== APZ42_017911 – 60S acidic ribosomal protein P0, Daphnia magna [A0A0P5Z754] ==

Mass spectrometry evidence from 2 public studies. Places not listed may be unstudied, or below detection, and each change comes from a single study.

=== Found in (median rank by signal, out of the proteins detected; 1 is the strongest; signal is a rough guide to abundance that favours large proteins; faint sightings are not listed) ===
whole organism; no. 110 of 2300 (1 study)
gut; no. 190 of 5000 (1 study)
whole body; no. 340 of 4400 (1 study)